Title: Mytilus galloprovincialis MGAL_10B062815 (Echinoderm microtubule-associated protein-like 1/2)

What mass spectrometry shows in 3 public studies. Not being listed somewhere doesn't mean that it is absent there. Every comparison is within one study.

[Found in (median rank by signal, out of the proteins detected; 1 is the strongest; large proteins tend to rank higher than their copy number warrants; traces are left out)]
- gill — no. 300 of 3600 (1 study)
- hemocytes — no. 510 of 1100 (1 study)
- oocytes — no. 930 of 2700 (1 study)